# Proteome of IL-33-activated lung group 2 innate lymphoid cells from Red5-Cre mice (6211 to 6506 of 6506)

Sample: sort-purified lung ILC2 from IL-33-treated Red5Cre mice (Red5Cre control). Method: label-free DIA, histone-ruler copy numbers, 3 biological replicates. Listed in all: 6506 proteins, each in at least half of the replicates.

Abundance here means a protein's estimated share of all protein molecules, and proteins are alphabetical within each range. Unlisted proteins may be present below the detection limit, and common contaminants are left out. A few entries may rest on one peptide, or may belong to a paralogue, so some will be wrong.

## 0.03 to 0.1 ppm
  Aars2
  Abca4
  Abcb6
  Abcg2
  Abl1
  Aggf1
  Ap4b1
  Ap4e1
  Arap2
  Arhgap12
  Arid3a
  Atg2b
  Atr
  Atrip
  Bap1
  Bbx
  Bcl7a
  Bltp2
  C2cd2l
  Cacul1
  Cald1
  Camlg
  Casd1
  Casq2
  Ccndbp1
  Cd72
  Cenpk
  Cep85
  Cep95
  Clcn3
  Cmip
  Cnnm4
  Coq8a
  Cry1/Cry2
  Cryab
  Ctsl
  Cyp2f2
  Dcaf12l1
  Dennd5a
  Dhdds
  Dmxl1
  Dph6
  Dpy19l3
  Eme1
  Esam
  Fam118a
  Fam169b
  Farp1
  Fbxo9
  Fcsk
  Fhip1b
  Filip1l
  Fmod
  Foxj2
  Foxp1
  Ggta1
  Gid4
  Glcci1
  Gpbp1
  Gpn3
  Gpr180
  Gprin3
  Hace1
  Herpud1
  Hgfac
  Ibtk
  Ing2
  Irs2
  Katnb1
  Kdm4a
  Kdm5b
  Kiaa1671
  Kidins220
  Klc3
  Klhl9/Klhl13
  Lin54
  Lrif1
  Lztr1
  Meak7
  Med7
  Mib1
  Micall1
  Mief1
  Mocs1
  Mospd3
  Mrtfa
  Mthfsd
  Mysm1
  Nckap1
  Pacs2
  Papolg
  Paqr4
  Parvb
  Pear1
  Pign
  Pik3c2a
  Piwil1
  Pnpla6
  Pnpla7
  Poll
  Ppcdc
  Pphln1
  Prdm2
  Pyroxd1
  Qsox2
  R3hcc1
  Rara/Rarb
  Rbm12b1
  Rcbtb1
  Rccd1
  Retreg1
  Rfx7
  Rgs2
  Rnf135
  Rnpc3
  Secisbp2l
  Serpina1b
  Serpina1e
  Slc25a13
  Snx14
  Snx29
  Spock2
  Sqor
  Synj2
  Taf1c
  Tango6
  Taok2
  Tbc1d25
  Tcf20
  Tfdp2
  Themis2
  Tmc6
  Tmem245
  Tnfrsf1b
  Tnfrsf25
  Tnks1bp1
  Tnrc6c/Tnrc6a
  Tpcn1
  Tprn
  Trim36
  Tti1
  Txlng
  Ube2q2
  Ube3b
  Ubn2
  Ubr3
  Vhl
  Vnn1
  Wdr20
  Wdr59
  Wee1
  Wrn
  Wwp2
  Zbtb17
  Zbtb7b
  Zc2hc1a
  Zdhhc6
  Zfp26
  Zfp292
  Zkscan3
  Znf106
  Znf319
  Znf654

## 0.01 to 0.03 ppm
  Abcb1b/Abcb1a
  Adam9
  Ambra1
  Ank1
  Arid5b
  Ash1l
  Atg2a
  Cabin1
  Calcoco1
  Cdca2
  Cdk5rap2
  Cep76
  Cit
  Clec16a
  Clu
  Cptp
  Crls1
  Ctnna2
  Dhx32
  Dusp6
  Entpd4
  Entpd7
  Ercc5
  Fam124b
  Fbxl17
  Fhip2b
  Fry
  Gnb4
  Golga1
  Gtpbp6
  Hmgcr
  Ifrd1
  Ikbke
  Inpp5f
  Iqcb1
  Itga2b
  Itga6
  Kdm3a
  Kif16b
  Kif5c
  Kmt2c
  Lama4
  Lrrk1
  Map3k1
  Mboat1
  Mtg2
  Mthfr
  Mylk
  N4bp1
  Nrip1
  Obi1
  Pde4dip
  Piezo1
  Pkp1
  Plxnc1
  Q8BGC1 – UPF0489 protein C5orf22 homolog
  R3hcc1l
  R3hdm2
  Rad51
  Rb1cc1
  Rest
  Rgs12
  Rilpl1
  Rnf138
  Robo3
  Satb1/Satb2
  Scml4
  Setd1b
  Sik2
  Sipa1l1
  Slc12a4
  Slc12a9
  Slc35e2a
  Slc41a3
  Slc44a1
  Soat2
  Sos1
  Sos2
  Spta1
  Sptb
  Taf1b
  Tgfbrap1
  Tjp1
  Tlr1/Tlr6
  Top3a
  Tsc22d2
  Usp1
  Vav3
  Wdcp
  Wdr13
  Wdr24
  Zdhhc17
  Zfyve26
  Znf280d
  Znf48
  Zscan10

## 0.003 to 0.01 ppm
  Adck2
  Akap12
  Ankrd12
  Ccp110
  Cep170b
  Ckap4
  Cln3
  Edrf1
  Ern1
  Irak1
  Med13l
  Mllt10
  Myof
  Phka2
  Piga
  Prdm15
  Prepl
  Prkce
  Q3TEI4 – Uncharacterized protein C15orf39 homolog
  Raph1
  Resf1
  Rexo1
  Rspry1
  Rubcn
  Scap
  Scaper
  Setd5
  Shq1
  Snx25
  Sprtn
  Tep1
  Tlr12
  Wdr62
  Znf513

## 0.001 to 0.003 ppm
  Dcaf10
  Dop1a
  Fnip1